== Os08g0482700 – Blue copper protein in Oryza sativa [A0A0P0XH22] ==

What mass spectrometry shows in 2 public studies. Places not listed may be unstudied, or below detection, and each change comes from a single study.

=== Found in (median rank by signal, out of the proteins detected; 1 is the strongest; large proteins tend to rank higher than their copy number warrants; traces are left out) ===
- leaf  no. 3100 of 9100 (2 studies, 1300 to 4800)
- seed  no. 2600 of 6000 (1 study)

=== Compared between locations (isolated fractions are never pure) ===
- Oryza sativa | seed vs leaf | 2.6× lower (n=3)